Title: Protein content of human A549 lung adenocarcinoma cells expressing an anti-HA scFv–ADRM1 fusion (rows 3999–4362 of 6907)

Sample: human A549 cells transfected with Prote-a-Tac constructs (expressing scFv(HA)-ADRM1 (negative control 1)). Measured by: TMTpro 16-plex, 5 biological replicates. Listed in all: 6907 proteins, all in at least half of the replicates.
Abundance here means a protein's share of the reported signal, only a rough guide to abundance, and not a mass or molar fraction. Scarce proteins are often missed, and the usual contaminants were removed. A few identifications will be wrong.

Rank,Gene,Protein,Amount (ppm)
3999,PAXBP1,PAX3- and PAX7-binding protein 1,39
4000,PYM1,Partner of Y14 and mago,39
4001,RABGGTB,Geranylgeranyl transferase type-2 subunit beta,39
4002,NPM3,Nucleoplasmin-3,39
4003,SYNPO,Synaptopodin,39
4004,TRMT61B,"tRNA (adenine(58)-N(1))-methyltransferase, mitochondrial",39
4005,NCAPG2,Condensin-2 complex subunit G2,39
4006,NOSTRIN,Nostrin,39
4007,WRAP53,Telomerase Cajal body protein 1,39
4008,EXOSC8,Exosome complex component RRP43,39
4009,CNOT7,CCR4-NOT transcription complex subunit 7,39
4010,SLU7,Pre-mRNA-splicing factor SLU7,39
4011,PHC3,Polyhomeotic-like protein 3,39
4012,MIX23,Protein MIX23,39
4013,APOO,MICOS complex subunit MIC26,39
4014,PDE8A,"High affinity cAMP-specific and IBMX-insensitive 3',5'-cyclic phosphodiesterase 8A",39
4015,BIN1,Myc box-dependent-interacting protein 1,39
4016,NFKB1,Nuclear factor NF-kappa-B p105 subunit,39
4017,MAIP1,"m-AAA protease-interacting protein 1, mitochondrial",39
4018,NGDN,Neuroguidin,39
4019,FKBP2,Peptidyl-prolyl cis-trans isomerase FKBP2,39
4020,FAS,Tumor necrosis factor receptor superfamily member 6,39
4021,RPS4Y1,"Small ribosomal subunit protein eS4, Y isoform 1",39
4022,MAPK8,Mitogen-activated protein kinase 8,39
4023,EZH2,Histone-lysine N-methyltransferase EZH2,39
4024,MRPL48,Large ribosomal subunit protein mL48,39
4025,CDK5RAP2,CDK5 regulatory subunit-associated protein 2,39
4026,POP7,Ribonuclease P protein subunit p20,39
4027,CCDC91,Coiled-coil domain-containing protein 91,39
4028,PTP4A1,Protein tyrosine phosphatase type IVA 1,39
4029,MGA,MAX gene-associated protein,39
4030,PEX5,Peroxisomal targeting signal 1 receptor,39
4031,MRPL57,Large ribosomal subunit protein mL63,39
4032,DDHD2,Triacylglycerol hydrolase DDHD2,39
4033,MXRA7,Matrix-remodeling-associated protein 7,39
4034,KIAA1143,Uncharacterized protein KIAA1143,39
4035,FRMD8,FERM domain-containing protein 8,38
4036,ADAM9,Disintegrin and metalloproteinase domain-containing protein 9,38
4037,GULP1,PTB domain-containing engulfment adapter protein 1,38
4038,BNIP1,Vesicle transport protein SEC20,38
4039,ZNF618,Zinc finger protein 618,38
4040,SMARCB1,SWI/SNF-related matrix-associated actin-dependent regulator of chromatin subfamily B member 1,38
4041,CETN3,Centrin-3,38
4042,LENG8,Leukocyte receptor cluster member 8,38
4043,CPNE2,Copine-2,38
4044,NBEAL1,Neurobeachin-like protein 1,38
4045,SMARCAL1,SWI/SNF-related matrix-associated actin-dependent regulator of chromatin subfamily A-like protein 1,38
4046,CAMKK1,Calcium/calmodulin-dependent protein kinase kinase 1,38
4047,DDX3Y,ATP-dependent RNA helicase DDX3Y,38
4048,LAMB2,Laminin subunit beta-2,38
4049,TRIM5,Tripartite motif-containing protein 5,38
4050,RWDD1,RWD domain-containing protein 1,38
4051,BBX,HMG box transcription factor BBX,38
4052,DDRGK1,DDRGK domain-containing protein 1,38
4053,PRNP,Major prion protein,38
4054,INTS12,Integrator complex subunit 12,38
4055,ACTR5,Actin-related protein 5,38
4056,DENND5B,DENN domain-containing protein 5B,38
4057,NUDT16L1,Tudor-interacting repair regulator protein,38
4058,POM121,Nuclear envelope pore membrane protein POM 121,38
4059,NSUN4,5-cytosine rRNA methyltransferase NSUN4,38
4060,XPR1,Solute carrier family 53 member 1,38
4061,GPRC5A,Retinoic acid-induced protein 3,38
4062,KAT7,Histone acetyltransferase KAT7,38
4063,PTDSS1,Phosphatidylserine synthase 1,38
4064,PNKP,Bifunctional polynucleotide phosphatase/kinase,38
4065,CEP97,Centrosomal protein of 97 kDa,38
4066,ATF1,Cyclic AMP-dependent transcription factor ATF-1,38
4067,MRPS16,Small ribosomal subunit protein bS16m,38
4068,COMMD5,COMM domain-containing protein 5,38
4069,RFT1,Man(5)GlcNAc(2)-PP-dolichol translocation protein RFT1,38
4070,NEK7,Serine/threonine-protein kinase Nek7,38
4071,ERGIC2,Endoplasmic reticulum-Golgi intermediate compartment protein 2,38
4072,WRN,Bifunctional 3'-5' exonuclease/ATP-dependent helicase WRN,38
4073,C11orf98,Uncharacterized protein C11orf98,38
4074,SAP30,Histone deacetylase complex subunit SAP30,38
4075,TRAF2,TNF receptor-associated factor 2,38
4076,PDZD11,PDZ domain-containing protein 11,38
4077,ARHGAP21,Rho GTPase-activating protein 21,38
4078,RPS27L,Ribosomal protein eS27-like,38
4079,BCL2L1,Bcl-2-like protein 1,38
4080,ENDOD1,Endonuclease domain-containing 1 protein,38
4081,INTS14,Integrator complex subunit 14,38
4082,PLXNA1,Plexin-A1,38
4083,SPC24,Kinetochore protein Spc24,38
4084,IMP4,U3 small nucleolar ribonucleoprotein protein IMP4,38
4085,METTL14,N(6)-adenosine-methyltransferase non-catalytic subunit METTL14,38
4086,ACADS,"Short-chain specific acyl-CoA dehydrogenase, mitochondrial",37
4087,ABL1,Tyrosine-protein kinase ABL1,37
4088,SLC27A2,Long-chain fatty acid transport protein 2,37
4089,ZMYM2,Zinc finger MYM-type protein 2,37
4090,RAB8B,Ras-related protein Rab-8B,37
4091,AP3S1,AP-3 complex subunit sigma-1,37
4092,TENM3,Teneurin-3,37
4093,BDH2,Dehydrogenase/reductase SDR family member 6,37
4094,IFT140,Intraflagellar transport protein 140 homolog,37
4095,BABAM1,BRISC and BRCA1-A complex member 1,37
4096,COQ5,"2-methoxy-6-polyprenyl-1,4-benzoquinol methylase, mitochondrial",37
4097,PDPK1,3-phosphoinositide-dependent protein kinase 1,37
4098,POLA2,DNA polymerase alpha subunit B,37
4099,FRA10AC1,Protein FRA10AC1,37
4100,LRRC8D,Volume-regulated anion channel subunit LRRC8D,37
4101,WDR41,WD repeat-containing protein 41,37
4102,TBC1D17,TBC1 domain family member 17,37
4103,MAP9,Microtubule-associated protein 9,37
4104,SUZ12,Polycomb protein SUZ12,37
4105,NOL3,Nucleolar protein 3,37
4106,GLRX,Glutaredoxin-1,37
4107,GHITM,Growth hormone-inducible transmembrane protein,37
4108,THEM6,Protein THEM6,37
4109,POU2F1,"POU domain, class 2, transcription factor 1",37
4110,CHD9,Chromodomain-helicase-DNA-binding protein 9,37
4111,MADD,MAP kinase-activating death domain protein,37
4112,PVR,Poliovirus receptor,37
4113,REPS1,RalBP1-associated Eps domain-containing protein 1,37
4114,SFSWAP,"Splicing factor, suppressor of white-apricot homolog",37
4115,C15orf40,UPF0235 protein C15orf40,37
4116,IRF9,Interferon regulatory factor 9,37
4117,CNOT4,CCR4-NOT transcription complex subunit 4,37
4118,MDP1,Magnesium-dependent phosphatase 1,37
4119,PPP2R5A,Serine/threonine-protein phosphatase 2A 56 kDa regulatory subunit alpha isoform,37
4120,PHC2,Polyhomeotic-like protein 2,37
4121,ATP6V1F,V-type proton ATPase subunit F,37
4122,RIN1,Ras and Rab interactor 1,37
4123,TEAD1,Transcriptional enhancer factor TEF-1,37
4124,UBR2,E3 ubiquitin-protein ligase UBR2,36
4125,MBD3,Methyl-CpG-binding domain protein 3,36
4126,MPP1,55 kDa erythrocyte membrane protein,36
4127,SBF2,Myotubularin-related protein 13,36
4128,TRMT11,tRNA (guanine(10)-N(2))-methyltransferase TRMT11,36
4129,NDUFS8,"NADH dehydrogenase [ubiquinone] iron-sulfur protein 8, mitochondrial",36
4130,MAEA,E3 ubiquitin-protein transferase MAEA,36
4131,OCIAD2,OCIA domain-containing protein 2,36
4132,MRPL30,Large ribosomal subunit protein uL30m,36
4133,PRPF38B,Pre-mRNA-splicing factor 38B,36
4134,ECI2,Enoyl-CoA delta isomerase 2,36
4135,TRAF3IP1,TRAF3-interacting protein 1,36
4136,MIER1,Mesoderm induction early response protein 1,36
4137,PTBP2,Polypyrimidine tract-binding protein 2,36
4138,NDUFS5,NADH dehydrogenase [ubiquinone] iron-sulfur protein 5,36
4139,MIDEAS,Mitotic deacetylase-associated SANT domain protein,36
4140,SNUPN,Snurportin-1,36
4141,QTRT2,Queuine tRNA-ribosyltransferase accessory subunit 2,36
4142,NMRAL1,NmrA-like family domain-containing protein 1,36
4143,TOMM20,Mitochondrial import receptor subunit TOM20 homolog,36
4144,CCNB2,G2/mitotic-specific cyclin-B2,36
4145,PTGS2,Prostaglandin G/H synthase 2,36
4146,VIL1,Villin-1,36
4147,NSD2,Histone-lysine N-methyltransferase NSD2,36
4148,RIN2,Ras and Rab interactor 2,36
4149,PIP4K2B,Phosphatidylinositol 5-phosphate 4-kinase type-2 beta,36
4150,TASOR2,Protein TASOR 2,36
4151,FHL2,Four and a half LIM domains protein 2,36
4152,MARS2,"Methionine--tRNA ligase, mitochondrial",36
4153,ZDHHC13,Palmitoyltransferase ZDHHC13,36
4154,PRPF18,Pre-mRNA-splicing factor 18,36
4155,HPS5,BLOC-2 complex member HPS5,36
4156,ARMC10,Armadillo repeat-containing protein 10,36
4157,FAM83D,Protein FAM83D,36
4158,DSN1,Kinetochore-associated protein DSN1 homolog,36
4159,LPGAT1,Acyl-CoA:lysophosphatidylglycerol acyltransferase 1,36
4160,DHTKD1,2-oxoadipate dehydrogenase complex component E1,36
4161,FAM98C,Protein FAM98C,36
4162,UBE2D2,Ubiquitin-conjugating enzyme E2 D2,36
4163,ARMH3,Armadillo-like helical domain-containing protein 3,36
4164,HSD17B8,(3R)-3-hydroxyacyl-CoA dehydrogenase,36
4165,PIGU,GPI-anchor transamidase component PIGU,36
4166,ZNF217,Zinc finger protein 217,36
4167,GINS3,DNA replication complex GINS protein PSF3,36
4168,CHML,Rab proteins geranylgeranyltransferase component A 2,36
4169,RAB5B,Ras-related protein Rab-5B,36
4170,TP53BP2,Apoptosis-stimulating of p53 protein 2,36
4171,FNBP1,Formin-binding protein 1,36
4172,TTC13,Tetratricopeptide repeat protein 13,36
4173,PHF2,Lysine-specific demethylase PHF2,36
4174,UBE2E1,Ubiquitin-conjugating enzyme E2 E1,36
4175,PSMB10,Proteasome subunit beta type-10,36
4176,BRD7,Bromodomain-containing protein 7,36
4177,SOS1,Son of sevenless homolog 1,36
4178,RNF25,E3 ubiquitin-protein ligase RNF25,36
4179,PPP1R12B,Protein phosphatase 1 regulatory subunit 12B,36
4180,ODR4,Protein odr-4 homolog,36
4181,ATP6AP2,Renin receptor,36
4182,IRS1,Insulin receptor substrate 1,36
4183,LSM3,U6 snRNA-associated Sm-like protein LSm3,36
4184,MBNL1,Muscleblind-like protein 1,35
4185,PPP6R1,Serine/threonine-protein phosphatase 6 regulatory subunit 1,35
4186,PRAG1,Inactive tyrosine-protein kinase PRAG1,35
4187,NUP42,Nucleoporin NUP42,35
4188,GLMN,Glomulin,35
4189,CAPN7,Calpain-7,35
4190,TOE1,Target of EGR1 protein 1,35
4191,HLA-E,"HLA class I histocompatibility antigen, alpha chain E",35
4192,SLC23A2,Solute carrier family 23 member 2,35
4193,RABEPK,Rab9 effector protein with kelch motifs,35
4194,PYCR3,Pyrroline-5-carboxylate reductase 3,35
4195,SARM1,NAD(+) hydrolase SARM1,35
4196,CHUK,Inhibitor of nuclear factor kappa-B kinase subunit alpha,35
4197,CTSC,Dipeptidyl peptidase 1,35
4198,PPP3R1,Calcineurin subunit B type 1,35
4199,CA8,Carbonic anhydrase-related protein,35
4200,OS9,Protein OS-9,35
4201,PALD1,Paladin,35
4202,PATJ,InaD-like protein,35
4203,HPS6,BLOC-2 complex member HPS6,35
4204,PPP1R9A,Neurabin-1,35
4205,ATL1,Atlastin-1,35
4206,MAPKAPK2,MAP kinase-activated protein kinase 2,35
4207,ACSS2,"Acetyl-coenzyme A synthetase, cytoplasmic",35
4208,ESCO2,N-acetyltransferase ESCO2,35
4209,CLCN7,H(+)/Cl(-) exchange transporter 7,35
4210,RPL22L1,Ribosomal protein eL22-like,35
4211,LLPH,Protein LLP homolog,35
4212,BIRC2,Baculoviral IAP repeat-containing protein 2,35
4213,TRIM65,E3 ubiquitin-protein ligase TRIM65,35
4214,SMYD5,Protein-lysine N-trimethyltransferase SMYD5,35
4215,AKAP17A,A-kinase anchor protein 17A,35
4216,SMN1,Survival motor neuron protein,35
4217,PROCR,Endothelial protein C receptor,35
4218,TEFM,"Transcription elongation factor, mitochondrial",35
4219,C1orf198,Uncharacterized protein C1orf198,35
4220,TAGLN,Transgelin,35
4221,CFAP36,Cilia- and flagella-associated protein 36,35
4222,UBE2D1,Ubiquitin-conjugating enzyme E2 D1,35
4223,TIMM9,Mitochondrial import inner membrane translocase subunit Tim9,35
4224,BECN1,Beclin-1,35
4225,PLCG2,"1-phosphatidylinositol 4,5-bisphosphate phosphodiesterase gamma-2",35
4226,RSRC2,Arginine/serine-rich coiled-coil protein 2,35
4227,DBT,"Lipoamide acyltransferase component of branched-chain alpha-keto acid dehydrogenase complex, mitochondrial",35
4228,RSBN1L,Lysine-specific demethylase RSBN1L,35
4229,BRPF1,Peregrin,35
4230,POLR2D,DNA-directed RNA polymerase II subunit RPB4,35
4231,CBLL1,E3 ubiquitin-protein ligase Hakai,35
4232,GRB10,Growth factor receptor-bound protein 10,35
4233,COPS7B,COP9 signalosome complex subunit 7b,35
4234,GTPBP1,GTP-binding protein 1,35
4235,HPS3,BLOC-2 complex member HPS3,35
4236,NECTIN3,Nectin-3,35
4237,CD99,CD99 antigen,35
4238,STK38,Serine/threonine-protein kinase 38,35
4239,RRP36,Ribosomal RNA processing protein 36 homolog,35
4240,PIK3R1,Phosphatidylinositol 3-kinase regulatory subunit alpha,34
4241,ZNG1B,Zinc-regulated GTPase metalloprotein activator 1B,34
4242,SETD1A,Histone-lysine N-methyltransferase SETD1A,34
4243,MAPK14,Mitogen-activated protein kinase 14,34
4244,TCP11L1,T-complex protein 11-like protein 1,34
4245,ATP2B4,Plasma membrane calcium-transporting ATPase 4,34
4246,MFSD10,Major facilitator superfamily domain-containing protein 10,34
4247,NTHL1,Endonuclease III-like protein 1,34
4248,RPUSD2,Pseudouridylate synthase RPUSD2,34
4249,ARL8A,ADP-ribosylation factor-like protein 8A,34
4250,NPC2,NPC intracellular cholesterol transporter 2,34
4251,TMT1B,Thiol S-methyltransferase TMT1B,34
4252,CUSTOS,Protein CUSTOS,34
4253,TPPP3,Tubulin polymerization-promoting protein family member 3,34
4254,HERC1,Probable E3 ubiquitin-protein ligase HERC1,34
4255,AGTRAP,Type-1 angiotensin II receptor-associated protein,34
4256,ZC2HC1A,Zinc finger C2HC domain-containing protein 1A,34
4257,SHOC2,Leucine-rich repeat protein SHOC-2,34
4258,AMIGO2,Amphoterin-induced protein 2,34
4259,UNK,RING finger protein unkempt homolog,34
4260,RABGAP1L,Rab GTPase-activating protein 1-like,34
4261,AP4E1,AP-4 complex subunit epsilon-1,34
4262,DAZAP1,DAZ-associated protein 1,34
4263,CTDSPL2,CTD small phosphatase-like protein 2,34
4264,BRAT1,Integrator complex assembly factor BRAT1,34
4265,IFT172,Intraflagellar transport protein 172 homolog,34
4266,DBR1,Lariat debranching enzyme,34
4267,GSK3B,Glycogen synthase kinase-3 beta,34
4268,ELF1,ETS-related transcription factor Elf-1,34
4269,KCMF1,E3 ubiquitin-protein ligase KCMF1,34
4270,APIP,Methylthioribulose-1-phosphate dehydratase,34
4271,ERG28,Ergosterol biosynthetic protein 28 homolog,34
4272,PHLDB1,Pleckstrin homology-like domain family B member 1,34
4273,TBC1D23,TBC1 domain family member 23,34
4274,FKBP7,Peptidyl-prolyl cis-trans isomerase FKBP7,34
4275,MED4,Mediator of RNA polymerase II transcription subunit 4,34
4276,UBR1,E3 ubiquitin-protein ligase UBR1,34
4277,NF2,Merlin,34
4278,IGFBP4,Insulin-like growth factor-binding protein 4,34
4279,MED16,Mediator of RNA polymerase II transcription subunit 16,34
4280,RALB,Ras-related protein Ral-B,34
4281,VTI1A,Vesicle transport through interaction with t-SNAREs homolog 1A,34
4282,UFSP2,Ufm1-specific protease 2,34
4283,KIAA0319L,Dyslexia-associated protein KIAA0319-like protein,34
4284,LEMD3,Inner nuclear membrane protein Man1,34
4285,AKAP8L,A-kinase anchor protein 8-like,34
4286,TBCC,Tubulin-specific chaperone C,34
4287,RYBP,RING1 and YY1-binding protein,34
4288,MINPP1,Multiple inositol polyphosphate phosphatase 1,34
4289,ELP6,Elongator complex protein 6,34
4290,IFT56,Intraflagellar transport protein 56,33
4291,GKAP1,G kinase-anchoring protein 1,33
4292,C5orf24,UPF0461 protein C5orf24,33
4293,AKT1S1,Proline-rich AKT1 substrate 1,33
4294,PEX3,Peroxisomal biogenesis factor 3,33
4295,CCNYL1,Cyclin-Y-like protein 1,33
4296,MTFP1,Mitochondrial fission process protein 1,33
4297,OCC1,Overexpressed in colon carcinoma 1 protein,33
4298,PRPF38A,Pre-mRNA-splicing factor 38A,33
4299,CEP192,Centrosomal protein of 192 kDa,33
4300,PGGT1B,Geranylgeranyl transferase type-1 subunit beta,33
4301,SMG5,Nonsense-mediated mRNA decay factor SMG5,33
4302,ANKRD52,Serine/threonine-protein phosphatase 6 regulatory ankyrin repeat subunit C,33
4303,PANK2,"Pantothenate kinase 2, mitochondrial",33
4304,YAP1,Transcriptional coactivator YAP1,33
4305,OARD1,ADP-ribose glycohydrolase OARD1,33
4306,GID8,Glucose-induced degradation protein 8 homolog,33
4307,Q6ZSR9,Uncharacterized protein FLJ45252,33
4308,RASAL2,Ras GTPase-activating protein nGAP,33
4309,RAB4B,Ras-related protein Rab-4B,33
4310,NT5DC3,5'-nucleotidase domain-containing protein 3,33
4311,APP,Amyloid-beta precursor protein,33
4312,DPH2,2-(3-amino-3-carboxypropyl)histidine synthase subunit 2,33
4313,COA3,"Cytochrome c oxidase assembly factor 3 homolog, mitochondrial",33
4314,SLC6A6,Sodium- and chloride-dependent taurine transporter,33
4315,OXSM,"3-oxoacyl-[acyl-carrier-protein] synthase, mitochondrial",33
4316,BUB1,Mitotic checkpoint serine/threonine-protein kinase BUB1,33
4317,UNG,Uracil-DNA glycosylase,33
4318,MTMR6,"Phosphatidylinositol-3,5-bisphosphate 3-phosphatase MTMR6",33
4319,LPCAT1,Lysophosphatidylcholine acyltransferase 1,33
4320,USP25,Ubiquitin carboxyl-terminal hydrolase 25,33
4321,TTC17,Tetratricopeptide repeat protein 17,33
4322,GPAT3,Glycerol-3-phosphate acyltransferase 3,33
4323,MTMR12,Myotubularin-related protein 12,33
4324,TVP23B,Golgi apparatus membrane protein TVP23 homolog B,33
4325,EIF4ENIF1,Eukaryotic translation initiation factor 4E transporter,33
4326,CDCA2,Cell division cycle-associated protein 2,33
4327,TOM1,Target of Myb1 membrane trafficking protein,33
4328,UNC119B,Protein unc-119 homolog B,33
4329,RIOK2,Serine/threonine-protein kinase RIO2,33
4330,PCYOX1L,Prenylcysteine oxidase 1-like,33
4331,UBE2A,Ubiquitin-conjugating enzyme E2 A,33
4332,MAP3K2,Mitogen-activated protein kinase kinase kinase 2,33
4333,GIGYF1,GRB10-interacting GYF protein 1,33
4334,CIAO3,Cytosolic iron-sulfur assembly component 3,33
4335,KPNA4,Importin subunit alpha-3,33
4336,ASAP2,"Arf-GAP with SH3 domain, ANK repeat and PH domain-containing protein 2",33
4337,TMA16,Translation machinery-associated protein 16,33
4338,PHF23,PHD finger protein 23,33
4339,MOB4,MOB-like protein phocein,33
4340,HACD2,Very-long-chain (3R)-3-hydroxyacyl-CoA dehydratase 2,33
4341,MAGED1,Melanoma-associated antigen D1,33
4342,NLRX1,NLR family member X1,33
4343,CDK4,Cyclin-dependent kinase 4,33
4344,NR2C2,Nuclear receptor subfamily 2 group C member 2,33
4345,TGFB1,Transforming growth factor beta-1 proprotein,33
4346,TDRKH,Tudor and KH domain-containing protein,33
4347,USP16,Ubiquitin carboxyl-terminal hydrolase 16,33
4348,KDELR1,ER lumen protein-retaining receptor 1,33
4349,RNF14,E3 ubiquitin-protein ligase RNF14,33
4350,ERICH5,Glutamate-rich protein 5,33
4351,PHYH,"Phytanoyl-CoA dioxygenase, peroxisomal",33
4352,ZNF384,Zinc finger protein 384,33
4353,RPS6KA4,Ribosomal protein S6 kinase alpha-4,33
4354,RNF141,RING finger protein 141,33
4355,SGTB,Small glutamine-rich tetratricopeptide repeat-containing protein beta,33
4356,POLR3C,DNA-directed RNA polymerase III subunit RPC3,33
4357,MTM1,Myotubularin,32
4358,SZRD1,SUZ RNA-binding domain-containing,32
4359,COQ3,"Ubiquinone biosynthesis O-methyltransferase, mitochondrial",32
4360,CCDC12,Coiled-coil domain-containing protein 12,32
4361,RAB9A,Ras-related protein Rab-9A,32
4362,DHX32,Putative pre-mRNA-splicing factor ATP-dependent RNA helicase DHX32,32